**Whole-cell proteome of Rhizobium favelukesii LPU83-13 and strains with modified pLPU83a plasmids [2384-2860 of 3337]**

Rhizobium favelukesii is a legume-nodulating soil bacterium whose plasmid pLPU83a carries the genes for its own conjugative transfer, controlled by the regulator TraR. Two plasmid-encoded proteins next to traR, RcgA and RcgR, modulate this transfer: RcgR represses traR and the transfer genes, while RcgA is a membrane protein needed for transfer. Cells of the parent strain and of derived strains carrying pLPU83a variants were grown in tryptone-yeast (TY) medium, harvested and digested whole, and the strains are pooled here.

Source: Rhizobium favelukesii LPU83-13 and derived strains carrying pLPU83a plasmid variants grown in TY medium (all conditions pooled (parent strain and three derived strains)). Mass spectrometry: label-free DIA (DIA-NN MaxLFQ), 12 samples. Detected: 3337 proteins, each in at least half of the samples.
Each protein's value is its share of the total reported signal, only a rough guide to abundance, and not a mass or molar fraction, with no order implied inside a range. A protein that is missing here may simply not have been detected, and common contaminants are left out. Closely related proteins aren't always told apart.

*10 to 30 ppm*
gene name	name
aat1	Leucyl/phenylalanyl-tRNA--protein transferase
aceA	Isocitrate lyase
acoD	Acetaldehyde dehydrogenase 2
ada1	Methylated-DNA/protein-cysteinemethyltransferase
ade3	Adenine deaminase
aglR	LacI family transcriptional regulator
amaB1	Putative N-carbamoyl-L-amino acid amidohydrolase protein
arsC1	protein-tyrosine-phosphatase
atzB	Hydroxydechloroatrazine ethylaminohydrolase
bacA	Bacteroid development protein bacA
bkdR1	Bkd operon transcriptional regulator
c1	LexA repressor
ccmA	Cytochrome c biogenesis protein CcmA
ccrM	Methyltransferase
celG	Cellulose synthase
celR1	Phosphate regulon transcriptional regulatory protein phoB
cgmA	Putative cyclic beta-1,2-glucan modification protein
cheR	Chemotaxis protein methyltransferase
cheW1	Chemotaxis protein cheW
cheW3	Chemotaxis protein cheW
cheY5	Chemotaxis protein cheY
cobB	Hydrogenobyrinate a,c-diamide synthase
cobD	Cobalamin biosynthesis protein CobD
copS	Sensor protein QseC
cpsA	Exopolysaccharide biosynthesis polyprenyl glycosylphosphotransferase
crtB	Phytoene synthase
ctpH	Putative pilus assembly protein
cutC	PF03932 family protein CutC
cyaO	Adenylate/guanylate cyclase
cydA	Cytochrome bd-I oxidase subunit I
cysW	Sulfate transport system permease protein CysW
dadB	Alanine racemase
dapA	Dihydrodipicolinate synthase
dppC3	ABC transporter
envZ3	histidine kinase
exsF	Putative transcriptional regulator ycf27 OmpR-like protein
fabG	3-ketoacyl-ACP reductase
fdsC	Sulfur carrier protein FdhD
FGGY	FGGY carbohydrate kinase domain-containing protein
flgG	Flagellar basal-body rod protein FlgG
flhB	Flagellar biosynthetic protein FlhB
fliI	Flagellum-specific ATP synthase
FMO2	Flavin-containing monooxygenase FMO
fmt	Methionyl-tRNA formyltransferase
folK	2-amino-4-hydroxy-6-hydroxymethyldihydropteridine pyrophosphokinase
genX	Lysyl-tRNA synthetase
gfa	Glutathione-dependent formaldehyde-activating enzyme
glgX	Glycogen operon protein GlgX
gloA1	Methylmalonyl-CoA epimerase
gloA5	Glutathione transferase fosA
glxB	Amidophosphoribosyl transferase protein
gntK	Gluconokinase
gntR	Putative GntR family transcriptional regulator
gpmB3	Phosphoglycerate mutase
gsiA5	Glutathione import ATP-binding protein GsiA
gstch1	glutathione transferase
guaA1	Putative glutamine amidotransferase protein
guaA5	GMP synthase (Glutamine-hydrolysing)
helO	Helicase protein
hemA	5-aminolevulinate synthase
hemD	Uroporphyrinogen-III synthase
hrpL	RNA polymerase sigma factor hrpL
hspAT1	Small heat shock protein
hutC	Histidine utilization repressor
hutH	Histidine ammonia-lyase protein
ilvG	Thiamine pyrophosphate protein
kduI2	4-deoxy-L-threo-5-hexosulose-uronate ketol-isomerase
ku	Non-homologous end joining protein Ku
kup3	Probable potassium transport system protein Kup
lacI	LacI family transcriptional regulator
lgt	Phosphatidylglycerol--prolipoprotein diacylglyceryl transferase
lpsD1	Putative lipopolysaccharide core biosynthesis glycosyl transferase protein
LPU83_0029	tRNA threonylcarbamoyladenosine biosynthesis protein TsaE
LPU83_0032	Phosphocarrier protein HPr
LPU83_0034	Putative conserved protein
LPU83_0091	NAD-dependent epimerase/dehydratase family protein
LPU83_0097	Putative conserved protein
LPU83_0118	Putative transcriptional regulator protein
LPU83_0150	Putative conserved protein
LPU83_0157	Transcriptional regulator
LPU83_0162	MerR family transcriptional regulator
LPU83_0181	Putative transcriptional regulator protein, LacI family
LPU83_0190	Putative conserved protein
LPU83_0202	Putative LysR family transcriptional regulator
LPU83_0212	Putative pilus assembly protein
LPU83_0236	Putative sugar ABC transporter, permease protein
LPU83_0243	Addiction module toxin, RelE/StbE family
LPU83_0272	Putative GntR family transcriptional regulator
LPU83_0321	Putative acetyltransferase protein
LPU83_0328	Transmembrane protein
LPU83_0334	Putative MarR transcriptional regulator protein
LPU83_0351	Insertion element IS150 protein InsJ-like helix-turn-helix domain-containing protein
LPU83_0357	LysR family transcriptional regulator
LPU83_0385	Putative conserved protein
LPU83_0411	Putative carboxypeptidase-related protein
LPU83_0415	Putative pirin-like protein
LPU83_0421	Putative conserved protein
LPU83_0430	Putative conserved protein
LPU83_0431	Putative conserved protein
LPU83_0450	Lactoylglutathione lyase
LPU83_0472	Putative conserved protein
LPU83_0532	Putative conserved protein
LPU83_0549	HTH-type transcriptional regulator betI
LPU83_0557	Beta-mannosidase
LPU83_0560	Spermidine/putrescine import ATP-binding protein potA
LPU83_0572	GntR C-terminal domain-containing protein
LPU83_0577	Uncharacterized protein
LPU83_0684	Ubiquinone/menaquinone biosynthesis methyltransferase ubiE
LPU83_0689	D-amino-acid dehydrogenase
LPU83_0695	Cyclic nucleotide-gated potassium channel mll3241 MlotiK1 channel
LPU83_0719	CENP-V/GFA domain-containing protein
LPU83_0722	histidine kinase
LPU83_0768	HTH cro/C1-type domain-containing protein
LPU83_0793	Flagellar protein
LPU83_0809	Flagellin
LPU83_0828	Flagellar protein FlgJ N-terminal domain-containing protein
LPU83_0829	Flagellar protein FlgN
LPU83_0830	Uncharacterized protein
LPU83_0846	tRNA uridine 5-carboxymethylaminomethyl modification enzyme mnmG Glucose-inhibited division protein A
LPU83_0849	Putative RuBisCO transcriptional regulator
LPU83_0911	Nudix hydrolase 17, mitochondrial AtNUDT17
LPU83_0916	LysR family transcriptional regulator
LPU83_0957	DUF2093 domain-containing protein
LPU83_0959	Ethylene receptor
LPU83_0981	Putative glycosyltransferase protein
LPU83_0995	DUF2207 domain-containing protein
LPU83_0998	Secreted protein
LPU83_1017	Zinc transport protein zntB
LPU83_1034	Cytoplasmic protein
LPU83_1044	Chitooligosaccharide deacetylase
LPU83_1047	Putative N-acetyltransferase CML1
LPU83_1056	Putative chloranphenicol phosphotransferase protein
LPU83_1071	UPF0301 protein LPU83_1071
LPU83_1081	Putative HTH-type transcriptional regulator ydfF
LPU83_1094	Uncharacterized protein
LPU83_1135	Protein erfK/srfK
LPU83_1142	RES domain-containing protein
LPU83_1175	Polymerase nucleotidyl transferase domain-containing protein
LPU83_1210	DUF1697 domain-containing protein
LPU83_1212	DUF930 domain-containing protein
LPU83_1216	VOC domain-containing protein
LPU83_1237	histidine kinase
LPU83_1239	DUF1491 family protein
LPU83_1240	DUF2336 domain-containing protein
LPU83_1247	UPF0260 protein LPU83_1247
LPU83_1282	Proline dehydrogenase transcriptional activator
LPU83_1295	YCII-related domain-containing protein
LPU83_1305	PilZ domain-containing protein
LPU83_1306	Host attachment protein
LPU83_1309	PilZ domain-containing protein
LPU83_1327	Putative hydrolase
LPU83_1356	Uncharacterized protein
LPU83_1375	CENP-V/GFA domain-containing protein
LPU83_1431	3-oxoacyl-[acyl-carrier-protein] reductase
LPU83_1442	Chromosomal replication initiator protein dnaA
LPU83_1446	Glyoxalase/bleomycin resistance protein/dioxygenase
LPU83_1469	Putative GMP synthase
LPU83_1510	Uncharacterized protein
LPU83_1542	Transmembrane protein
LPU83_1611	Putative conserved protein
LPU83_1624	Putative conserved protein
LPU83_1649	Putative conserved protein
LPU83_1689	Putative conserved protein
LPU83_1782	3-oxoacyl-[acyl-carrier-protein] reductase
LPU83_1805	Putative conserved protein
LPU83_1812	Transposase
LPU83_1823	HTH-type transcriptional regulator betI
LPU83_1825	Putative transcriptional regulator
LPU83_1891	Methyltransferase type 11
LPU83_1911	6-aminohexanoate-dimer hydrolase
LPU83_1914	Enoyl-CoA hydratase
LPU83_1915	Aldehyde dehydrogenase
LPU83_1930	Putative SAM-dependent methyltransferase
LPU83_1957	Putative conserved protein
LPU83_2015	Putative conserved protein
LPU83_2037	Transcriptional regulator
LPU83_2048	Glucose-methanol-choline oxidoreductase
LPU83_2066	L-fuconate dehydratase
LPU83_2068	Inosine-5'-monophosphate dehydrogenase
LPU83_2079	Putative conserved protein
LPU83_2110	Ubiquinone/menaquinone biosynthesis methyltransferase
LPU83_2140	Putative transposase for insertion sequence element IS701
LPU83_2141	Putative isochorismatase
LPU83_2145	Sugar ABC transporter
LPU83_2158	Acetyltransferase protein
LPU83_2160	Secreted protein
LPU83_2161	Putative phage integrase family protein
LPU83_2195	histidine kinase
LPU83_2221	Amino acid ABC transporter, permease protein
LPU83_2222	Amino acid ABC transporter permease
LPU83_2236	Putative pyridoxine biosynthesis protein
LPU83_2252	DUF2865 domain-containing protein
LPU83_2258	UPF0393 membrane protein
LPU83_2284	Secreted protein
LPU83_2290	DNA translocase ftsK
LPU83_2324	TfoX N-terminal domain-containing protein
LPU83_2328	Rhamnosyltransferase
LPU83_2353	ATP synthase mitochondrial F1 complex assembly factor 2 ATP12 homolog
LPU83_2383	Transmembrane protein
LPU83_2402	Uncharacterized protein
LPU83_2408	Fatty acid metabolism regulator protein
LPU83_2420	FecR protein domain-containing protein
LPU83_2456	FAD assembly factor SdhE
LPU83_2483	Octanoyltransferase
LPU83_2503	Transposase
LPU83_2527	Secreted protein
LPU83_2565	Glyoxalase-like domain-containing protein
LPU83_2634	Diaminopimelate epimerase DAP epimerase
LPU83_2645	tRNA (Cmo5U34)-methyltransferase
LPU83_2665	Putative transmembrane anti-sigma factor
LPU83_2699	Multidrug resistance protein mdtA Multidrug transporter mdtA
LPU83_2707	DUF2164 domain-containing protein
LPU83_2747	N-acetylmuramoyl-L-alanine amidase
LPU83_2758	Ubiquinone/menaquinone biosynthesis methyltransferase ubiE
LPU83_2775	HTH-type transcriptional regulator hexR Hex regulon repressor
LPU83_2783	Oxidoreductase domain protein
LPU83_2784	Inner membrane ABC transporter permease protein ycjP
LPU83_2858	Uncharacterized protein
LPU83_2918	Lipoprotein
LPU83_2933	DUF2157 domain-containing protein
LPU83_2949	Small metal-binding protein
LPU83_2958	dTDP-glucose 4,6-dehydratase
LPU83_2965	Uncharacterized protein
LPU83_3015	Uncharacterized protein
LPU83_3028	Carbapenem-hydrolyzing beta-lactamase transcriptional activator
LPU83_3031	Secreted protein
LPU83_3043	UPF0331 protein
LPU83_3049	tRNA 5-methylaminomethyl-2-thiouridine biosynthesis bifunctional protein mnmC tRNA mnm(5)s(2)U biosynthesis bifunctional protein
LPU83_3086	HTH cro/C1-type domain-containing protein
LPU83_3113	Probable phosphoketolase
LPU83_3151	Transmembrane protein
LPU83_3194	Lysozyme inhibitor LprI N-terminal domain-containing protein
LPU83_3242	Putative 3-methyladenine DNA glycosylase
LPU83_3273	Lectin
LPU83_3320	Helix-turn-helix domain-containing protein
LPU83_3335	Dihydrodipicolinate synthase DHDPS
LPU83_3339	Cyclic di-GMP-binding protein
LPU83_3344	Putative peptidoglycan O-acetyltransferase yrhL
LPU83_3362	Uncharacterized protein
LPU83_3364	Xanthine phosphoribosyltransferase XPRTase
LPU83_3381	Transmembrane protein
LPU83_3384	Phosphoglycerate mutase
LPU83_3385	Putative signaling protein CC_0091
LPU83_3409	NADH-cytochrome b5 reductase 1
LPU83_3477	Putative MFS-type transporter CKO_02171
LPU83_3479	Regulator of CtrA degradation
LPU83_3532	Prolyl-tRNA synthetase
LPU83_3550	Inner membrane protein ybbJ
LPU83_3568	N-formylglutamate amidohydrolase
LPU83_3576	Uncharacterized protein
LPU83_3612	DUF992 domain-containing protein
LPU83_3646	CYTH domain-containing protein
LPU83_3650	Putative signaling protein CC_0091
LPU83_3676	HTH-type transcriptional activator rhaR L-rhamnose operon transcriptional activator rhaR
LPU83_3704	Putative DNA repair methyltransferase
LPU83_3755	Fido domain-containing protein
LPU83_3761	Peptidase M23
LPU83_3791	BioF2-like acetyltransferase domain-containing protein
LPU83_3800	Putative cation efflux transmembrane transport protei
LPU83_3801	Putative conserved protein
LPU83_3823	Putative conserved protein
LPU83_3825	Uncharacterized protein
LPU83_3852	Putative conserved protein
LPU83_3858	Putative conserved protein
LPU83_3863	Bifunctional deaminase-reductase domain protein
LPU83_3871	Putative transcriptional regulator protein, LacI family
LPU83_3882	Putative outer membrane protein
LPU83_3884	Putative transcriptional regulator protein
LPU83_3939	Putative conserved protein
LPU83_3962	RNA polymerase, sigma-24 subunit, ECF subfamily
LPU83_3971	Putative conserved protein
LPU83_3972	Putative conserved protein
LPU83_4023	Putative glycosyl hydrolase protein
LPU83_4037	Putative conserved protein
LPU83_4047	Putative conserved protein
LPU83_4068	Major facilitator superfamily MFS-1
LPU83_4076	Putative transcriptional regulator protein, GntR family
LPU83_4153	Phospholipid/glycerol acyltransferase
LPU83_4191	Putative conserved protein
LPU83_pLPU83a_0115	Uncharacterized protein
LPU83_pLPU83b_0147	Uncharacterized protein
LPU83_pLPU83b_0166	Xaa-Pro dipeptidase
LPU83_pLPU83b_0169	Putative peptide ABC transporter ATP-binding protein y4tR
LPU83_pLPU83b_0192	ATP-grasp domain-containing protein
LPU83_pLPU83b_0217	Carbonic anhydrase
LPU83_pLPU83b_0237	Uncharacterized protein
LPU83_pLPU83b_0272	Uncharacterized protein
LPU83_pLPU83b_0283	Putative membrane protein
LPU83_pLPU83b_0377	Oxidoreductase domain-containing protein
LPU83_pLPU83b_0417	Hydrolase
LPU83_pLPU83c_0021	Simple sugar transport system substrate-binding protein
LPU83_pLPU83c_0042	Inulin fructotransferase (DFA-I-forming)
LPU83_pLPU83c_0105	Ribonuclease activity regulator RraA
LPU83_pLPU83c_0112	Mandelate racemase/muconate lactonizing protein
LPU83_pLPU83c_0113	Mandelate racemase/muconate lactonizing protein
LPU83_pLPU83c_0114	Mandelate racemase/muconate lactonizing protein
LPU83_pLPU83c_0142	FAD-dependent oxidoreductase
LPU83_pLPU83c_0185	HTH tetR-type domain-containing protein
LPU83_pLPU83c_0188	Phosphate ABC transporter substrate-binding protein
LPU83_pLPU83c_0198	DNA-binding protein
LPU83_pLPU83c_0201	phosphoenolpyruvate--glycerone phosphotransferase
LPU83_pLPU83c_0214	ABC transporter related
LPU83_pLPU83c_0261	Transcriptional regulator
LPU83_pLPU83c_0313	LysR family transcriptional regulator
LPU83_pLPU83c_0316	Aldo/keto reductase
LPU83_pLPU83c_0419	3-keto-5-aminohexanoate cleavage enzyme
LPU83_pLPU83c_0436	HxlR family transcriptional regulator
LPU83_pLPU83c_0528	Dihydroxyacetone kinase, N-terminal domain
LPU83_pLPU83c_0530	Oxidoreductase domain protein
LPU83_pLPU83c_0535	Semialdehyde dehydrogenase
LPU83_pLPU83c_0546	Alcohol dehydrogenase zinc-binding domain protein
LPU83_pLPU83c_0551	DUF1236 domain-containing protein
LPU83_pLPU83c_0602	PemK-like protein
LPU83_pLPU83c_0614	Glutathione import ATP-binding protein gsiA
LPU83_pLPU83c_0629	Putative HTH-type transcriptional regulator Smed_0045
LPU83_pLPU83c_0642	Periplasmic protein
LPU83_pLPU83c_0708	Putative HTH-type transcriptional regulator yybE
LPU83_pLPU83c_0726	Secreted protein
LPU83_pLPU83c_0774	Saccharopine dehydrogenase NADP binding domain-containing protein
LPU83_pLPU83d_0016	Transcriptional regulator
LPU83_pLPU83d_0030	Transcriptional regulator
LPU83_pLPU83d_0032	Dihydrodipicolinate synthase family protein
LPU83_pLPU83d_0045	ABC-type branched-chain amino acid transport system, permease component
LPU83_pLPU83d_0092	RNA binding protein
LPU83_pLPU83d_0096	Metal-dependent hydrolase
LPU83_pLPU83d_0124	Methyltransferase, FkbM family
LPU83_pLPU83d_0132	ABC-type dipeptide/oligopeptide/nickel transport system, permease component
LPU83_pLPU83d_0148	Putative ABC transporter ATP-binding protein y4oS
LPU83_pLPU83d_0154	Transcriptional regulator
LPU83_pLPU83d_0194	RNA polymerase sigma factor, sigma-70 family
LPU83_pLPU83d_0262	Phenylacetic acid degradation protein paaB
LPU83_pLPU83d_0275	Adenylate/guanylate cyclase with TPR repeats
LPU83_pLPU83d_0277	Uncharacterized protein
LPU83_pLPU83d_0289	ATPase component of uncharacterized ABC-type transporter
LPU83_pLPU83d_0302	Putative 52,8 kDa protein in TAR-I ttuC' 3'region
LPU83_pLPU83d_0315	Beta-lactamase domain protein
LPU83_pLPU83d_0367	Helix-turn-helix domain-containing protein
LPU83_pLPU83d_0372	Transcriptional regulator, DeoR family
LPU83_pLPU83d_0405	Questin oxidase family protein
LPU83_pLPU83d_0406	Hydrolase
LPU83_pLPU83d_0434	HSP20 family molecular chaperone
LPU83_pLPU83d_0466	2-hydroxychromene-2-carboxylate isomerase
LPU83_pLPU83d_0537	C-terminal processing peptidase
LPU83_pLPU83d_0539	SpoVT-AbrB domain-containing protein
LPU83_pLPU83d_0542	N-acetyltransferase domain-containing protein
LPU83_pLPU83d_0595	Isochorismatase family protein
LPU83_pLPU83d_0617	Family 3 extracellular solute-binding protein
LPU83_pLPU83d_0683	Putative membrane protein
LPU83_pLPU83d_0690	Antitoxin Xre/MbcA/ParS-like toxin-binding domain-containing protein
LPU83_pLPU83d_0716	Uncharacterized protein
LPU83_pLPU83d_0720	Glycine/D-amino acid oxidase, deaminating
LPU83_pLPU83d_0760	Transcriptional regulator/sugar kinase
LPU83_pLPU83d_0769	Mandelate racemase/muconate lactonizing enzyme C-terminal domain-containing protein
LPU83_pLPU83d_0840	Lipocalin-like domain-containing protein
LPU83_pLPU83d_0868	Trypsin-like serine protease with C-terminal PDZ domain-containing protein
LPU83_pLPU83d_0911	HTH crp-type domain-containing protein
LPU83_pLPU83d_1023	HTH cro/C1-type domain-containing protein
LPU83_pLPU83d_1038	DUF3618 domain-containing protein
LPU83_pLPU83d_1067	HEPN domain-containing protein
LPU83_pLPU83d_1076	Mannose-6-phosphate isomerase type II C-terminal domain-containing protein
LPU83_pLPU83d_1090	Putative membrane protein
LPU83_pLPU83d_1099	HEPN domain-containing protein,nucleotidyltransferase family protein
LPU83_pLPU83d_1127	Methyltransferase
LPU83_pLPU83d_1138	Sugar ABC transporter substrate-binding protein
LPU83_pLPU83d_1147	TetR family transcriptional regulator
LPU83_pLPU83d_1154	Transcriptional regulator
LPU83_pLPU83d_1189	Ferritin
LPU83_pLPU83d_1202	DUF2188 domain-containing protein
LPU83_pLPU83d_1218	Fic family protein
LPU83_pLPU83d_1225	ABC-type dipeptide transport system, periplasmic component
LPU83_pLPU83d_1247	Alginate lyase domain-containing protein
LPU83_pLPU83d_1256	HTH tetR-type domain-containing protein
LPU83_pLPU83d_1301	Transcriptional regulator
LPU83_pLPU83d_1341	Transcriptional regulator
LPU83_pLPU83d_1362	histidine kinase
LPU83_pLPU83d_1368	Uncharacterized protein
LPU83_pLPU83d_1374	Putative membrane-anchored protein
LPU83_pLPU83d_1376	UPF0229 protein LPU83_pLPU83d_1376
LPU83_pLPU83d_1405	Aerobic-type carbon monoxide dehydrogenase, middle subunit CoxM/CutM-like protein
LPU83_pLPU83d_1435	Glycosyltransferase
LPU83_pLPU83d_1438	Putative glycosyltransferase
LPU83_pLPU83d_1453	Activator of Hsp90 ATPase homologue 1-like C-terminal domain-containing protein
LPU83_pLPU83d_1455	CENP-V/GFA domain-containing protein
LPU83_pLPU83d_1464	DnaJ-class molecular chaperone with C-terminal Zn finger domain-containing protein
LPU83_pLPU83d_1487	AraR-like winged helix DNA-binding domain-containing protein
LPU83_pLPU83d_1503	ABC-type sugar transport system, periplasmic component
LPU83_pLPU83d_1504	Transcriptional regulator/sugar kinase
LPU83_pLPU83d_1506	Transcriptional regulator
LPU83_pLPU83d_1511	IclR family transcriptional regulator
LPU83_pLPU83d_1561	Sugar phosphate isomerase/epimerase
LPU83_pLPU83d_1741	HxlR family transcriptional regulator
LPU83_pLPU83d_1756	RES domain-containing protein
LPU83_pLPU83d_1757	Uncharacterized protein
LPU83_pLPU83d_1769	LysR family transcriptional regulator
LPU83_pLPU83d_1789	Transcriptional regulator
LPU83_pLPU83d_1818	Alkylhydroperoxidase AhpD family core domain-containing protein
LPU83_pLPU83d_1827	Putative secreted protein
LPU83_pLPU83d_1842	Putative transcriptional regulator
LPU83_pLPU83d_1871	HutD-family protein
LPU83_pLPU83d_1880	Transmembrane protein
LPU83_pLPU83d_1885	Transcriptional regulator
LPU83_pLPU83d_1898	Putative oxidoreductase, aryl-alcohol dehydrogenase like protein
LPU83_pLPU83d_1916	Transcriptional regulator
LPU83_pLPU83d_1922	Uncharacterized protein
LPU83_pLPU83d_1932	Transcriptional regulator/sugar kinase
lsrC	Ribose transport system permease protein
ltrA	Putative HTH-type transcriptional regulator ltrA
luxR3	Transcriptional activator protein luxR
map2	Methionine aminopeptidase
mcpA1	Chemoreceptor mcpA Methyl-accepting chemotaxis protein
mesJ	tRNA(Ile)-lysidine synthase
metA	Homoserine O-acetyltransferase
metS	Methionine--tRNA ligase
Mgll	Serine aminopeptidase S33 domain-containing protein
mgtE3	Magnesium transporter MgtE
mltB1	Putative transglycosylase protein
mnmA	tRNA-specific 2-thiouridylase MnmA
moaE	Molybdopterin synthase catalytic subunit
mocF3	FAD-dependent pyridine nucleotide-disulphide oxidoreductase
mraY	Phospho-N-acetylmuramoyl-pentapeptide-transferase
Myg1	UPF0160 protein
NEC1	Nectarin-1
NIA1	Nitrate reductase
nodA	Nodulation protein A
nolR1	Biofilm growth-associated repressor
nuoH	NADH-quinone oxidoreductase subunit H
nuoM	NADH dehydrogenase subunit M
nylB	Beta-lactamase
p20	Putative N-acetyltransferase p20
paaA	1,2-phenylacetyl-CoA epoxidase, subunit A
pbp	peptidoglycan glycosyltransferase
penA	Cell division protein FtsI (Penicillin-binding protein 3)
perM	UPF0118 membrane protein
phoR	histidine kinase
pip3	Proline iminopeptidase
pldB	Lysophospholipase
pleD3	Response regulator
ppx1	Exopolyphosphatase
prsD	Type I secretion system ATP-binding protein PrsD
prsE	Membrane fusion protein (MFP) family protein
prsX	HTH-type transcriptional regulator prsX
pssA	CDP-diacylglycerol--serine O-phosphatidyltransferase
pstA	Phosphate transport system permease protein PstA
ptsP1	Putative GAF sensor protein
rbsA3	Ribose import ATP-binding protein RbsA 3
rbtD3	Ribitol 2-dehydrogenase
recF	DNA replication and repair protein RecF
recO	DNA repair protein RecO
recQ	DNA helicase
regM	histidine kinase
rluB3	Pseudouridine synthase
rmlC	dTDP-4-dehydrorhamnose 3,5-epimerase
rnpA	Ribonuclease P protein component
rsmI	Ribosomal RNA small subunit methyltransferase I
ruvC	Crossover junction endodeoxyribonuclease RuvC
ruvX	Putative pre-16S rRNA nuclease
sfuC	Iron(III) ABC transporter, ATP-binding protein
smpB	SsrA-binding protein
sodC	Superoxide dismutase
sqdC	UDP-glucose 4-epimerase
tauA	Taurine-binding periplasmic protein
tcrY	histidine kinase
tctD	Alkaline phosphatase synthesis transcriptional regulatory protein phoP
tesA	Acyl-CoA thioesterase protein
thiE3	Thiamine-phosphate synthase
thiM	Hydroxyethylthiazole kinase
tlyA	RNA-binding S4 domain-containing protein
togN	Putative sugar ABC transporter, permease protein
trmB	tRNA (guanine-N(7)-)-methyltransferase
truA	tRNA pseudouridine synthase A
ubiA	4-hydroxybenzoate octaprenyltransferase
ung	Uracil-DNA glycosylase
uvrC	UvrABC system protein C
vllY	Hemolysin VllY
ycgB	SpoVR family protein
yci	Nuclease
znuC	Zinc uptake ABC transporter, ATP-binding protein